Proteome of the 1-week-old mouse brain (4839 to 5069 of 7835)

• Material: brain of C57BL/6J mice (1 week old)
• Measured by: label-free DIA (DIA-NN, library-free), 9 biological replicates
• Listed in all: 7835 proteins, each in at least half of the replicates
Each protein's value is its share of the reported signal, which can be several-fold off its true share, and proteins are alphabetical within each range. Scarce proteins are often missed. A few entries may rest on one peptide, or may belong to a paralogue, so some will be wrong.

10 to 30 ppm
Abcg2 [Q7TMS5]; Adck1 [Q9D0L4]; Adcy3 [Q8VHH7]; Agpat5 [Q9D1E8]; Ahdc1 [Q6PAL7]; Aifm2 [Q8BUE4]; Ajm1 [A2AJA9]; Alpl [P09242]; Ank1 [Q02357]; Ankh [Q9JHZ2]; Ankrd28 [Q505D1]; Aox1 [O54754]; Arg2 [O08691]; Arhgap12 [Q8C0D4]; Arhgef11 [Q68FM7]; Arhgef17 [Q80U35]; Asap2 [Q7SIG6]; Ascc3 [E9PZJ8]; Atg16l1 [Q8C0J2]; Bccip [Q9CWI3]; Becn1 [O88597]; Bid [P70444]; Bloc1s1 [O55102]; Bmpr2 [O35607]; Bod1l [E9Q6J5]; Btaf1 [E9QAE3]; Cacng2 [O88602]; Cacng5 [Q8VHW4].
Camk2n2 [Q78WH7]; Cand2 [Q6ZQ73]; Casp6 [O08738]; Cast [P51125]; Ccdc9 [Q8VC31]; Cdk17 [Q8K0D0]; Cdkl5 [Q3UTQ8]; Cdkn2aipnl [Q9D211]; Chchd1 [Q9CQA6]; Cilp [Q66K08]; Cip2a [Q8BWY9]; Cnnm4 [Q69ZF7]; Cntnap1 [O54991]; Cog1 [Q9Z160]; Cog8 [Q9JJA2]; Commd5 [Q8R395]; Cp [Q61147]; Cpsf4 [Q8BQZ5]; Cpt1c [Q8BGD5]; Crnkl1 [P63154]; Csad [Q9DBE0]; Cstpp1 [Q8BHR8]; Cwc22 [Q8C5N3]; Cwc27 [Q3TKY6]; Cyld [Q80TQ2]; Cyp20a1 [Q8BKE6]; Ddx18 [Q8K363]; Ddx50 [Q99MJ9].
Derl2 [Q8BNI4]; Dido1 [Q8C9B9]; Dnajc24 [Q91ZF0]; Dpf1 [Q9QX66]; Dusp23 [Q6NT99]; Dym [Q8CHY3]; Efr3b [Q6ZQ18]; Endog [O08600]; Eng [Q63961]; Eogt [Q8BYW9]; Exoc6 [Q8R313]; Fam131b [Q3TY60]; Fam234a [Q8C0Z1]; Fam3a [Q9D8T0]; Fgd4 [Q91ZT5]; Fut11 [Q8BHC9]; Gabpa [Q00422]; Gadd45gip1 [Q9CR59]; Galnt1 [O08912]; Gcc2 [Q8CHG3]; Gfod2 [Q9CYH5]; Glipr2 [Q9CYL5]; Gne [Q91WG8]; Gng13 [Q9JMF3]; Gpr89 [Q8BS95]; Grm8 [P47743]; Gtf2f1 [Q3THK3]; Gtf3c2 [Q8BL74].
Gtf3c5 [Q8R2T8]; Gusb [P12265]; Hdac11 [Q91WA3]; Hecw2 [Q6I6G8]; Hemk2 [Q6SKR2]; Hgh1 [Q8C3I8]; Hook1 [Q8BIL5]; Hs1bp3 [Q3TC93]; Igfbp2 [P47877]; Ints1 [Q6P4S8]; Iqsec2 [Q5DU25]; Isy1 [Q69ZQ2]; Itm2c [Q91VK4]; Kcmf1 [Q80UY2]; Kcna3 [P16390]; Kiaa0319l [Q8K135]; Kiaa1671 [Q8BRV5]; Kpna2 [P52293]; Kyat1 [Q8BTY1]; Lage3 [Q9CR70]; Leprot [O89013]; Lias [Q99M04]; Lmbrd2 [Q8C561]; Lrrc20 [Q8CI70]; Luzp1 [Q8R4U7]; Mad1l1 [Q9WTX8]; Man2b1 [O09159]; Map3k5 [O35099].
Mboat2 [Q8R3I2]; Mcc [E9PWI3]; Mcf2l [Q64096]; Mcmbp [Q8R3C0]; Mea1 [Q64327]; Mfsd10 [Q9D2V8]; Mindy2 [Q6PDI6]; Mios [Q8VE19]; Mkrn2 [Q9ERV1]; Mlycd [Q99J39]; Mmaa [Q8C7H1]; Mmab [Q9D273]; Mob2 [Q8VI63]; Mrm3 [Q5ND52]; Mrps18a [Q99N85]; Mtg1 [Q8R2R6]; Mtmr3 [Q8K296]; Mtx3 [D3YTP3]; Mul1 [Q8VCM5]; Mzt2 [Q9CQ25]; Nav3 [Q80TN7]; Nbas [E9Q411]; Ndufaf4 [Q9D1H6]; Ndufaf7 [Q9CWG8]; Nek9 [Q8K1R7]; Nhlrc3 [Q8CCH2]; Nmd3 [Q99L48]; Nrf1 [Q9WU00].
Nrn1 [Q8CFV4]; Nubp1 [Q9R060]; Nudt14 [Q9D142]; Nxn [P97346]; Ogfod3 [Q9D136]; Otud4 [B2RRE7]; Pak5 [Q8C015]; Pam [P97467]; Pank4 [Q80YV4]; Pard6b [Q9JK83]; Parl [Q5XJY4]; Pex5l [Q8C437]; Pfkfb4 [Q6DTY7]; Pik3ca [P42337]; Plxnc1 [Q9QZC2]; Pnck [Q9QYK9]; Poglut1 [Q8BYB9]; Polb [Q8K409]; Polr2l [P62876]; Ppcs [Q8VDG5]; Ppp1r3d [A2AJW4]; Ppp2r2b [Q6ZWR4]; Prmt3 [Q922H1]; Prmt7 [Q922X9]; Prmt8 [Q6PAK3]; Ptp4a2 [O70274]; Ptpmt1 [Q66GT5]; Pxn [Q8VI36].
Rabl2 [E9Q9D5]; Rasa2 [P58069]; Rbfox1 [Q9JJ43]; Retreg1 [Q8VE91]; Rfc2 [Q9WUK4]; Rmnd5a [Q80YQ8]; Rnf121 [Q8R1Z9]; Rsrc2 [A2RTL5]; Rtn4r [Q99PI8]; Samd9l [Q69Z37]; Scgn [Q91WD9]; Sco2 [Q8VCL2]; Sema4b [Q62179]; Sema4d [O09126]; Senp7 [Q8BUH8]; Shisa6 [Q3UH99]; Sipa1l1 [Q8C0T5]; Skic2 [Q6NZR5]; Slc30a3 [P97441]; Slc4a2 [P13808]; Slc6a13 [P31649]; Slc7a14 [Q8BXR1]; Smpd1 [Q04519]; Smug1 [Q6P5C5]; Specc1l [Q2KN98]; Spg7 [Q3ULF4]; Sra1 [Q80VJ2]; Stard10 [Q9JMD3].
Stk32c [Q8QZV4]; Tatdn1 [Q6P8M1]; Tbc1d23 [Q8K0F1]; Tbc1d9b [Q5SVR0]; Tbcel [Q8C5W3]; Ten1 [Q9D7K2]; Tenm1 [Q9WTS4]; Tenm3 [Q9WTS6]; Thoc5 [Q8BKT7]; Tia1 [P52912]; Tmem147 [Q9CQG6]; Tmf1 [B9EKI3]; Tnfaip8 [Q921Z5]; Toe1 [Q9D2E2]; Tp53rkb [Q99PW4]; Tssc4 [Q9JHE7]; Ttc9b [Q9D6E4]; Ttc9c [Q810A3]; Tuba8 [Q9JJZ2]; Ubr3 [Q5U430]; Uhrf2 [Q7TMI3]; Unc119 [Q9Z2R6]; Use1 [Q9CQ56]; Usp19 [Q3UJD6]; Usp22 [Q5DU02]; Utrn [E9Q6R7]; Washc2 [Q6PGL7]; Wipf3 [P0C7L0].
Zbtb8os [Q505B7]; Zfp512b [B7ZCR6]; Zfyve19 [Q9DAZ9]; Zkscan1 [Q8BGS3]; Zmym3 [Q9JLM4]; Zswim8 [Q3UHH1]; Zyg11b [Q3UFS0].